## A0A0R0F3H3 – methenyltetrahydrofolate cyclohydrolase, Glycine max

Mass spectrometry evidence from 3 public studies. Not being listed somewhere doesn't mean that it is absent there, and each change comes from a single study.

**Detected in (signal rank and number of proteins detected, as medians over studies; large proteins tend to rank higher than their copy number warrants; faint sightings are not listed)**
- leaf [rank 1700 of 7200 (1 study)]
- seed [rank 1600 of 3500 (1 study)]
- alternative protein food [rank 2600 of 4300 (1 study)]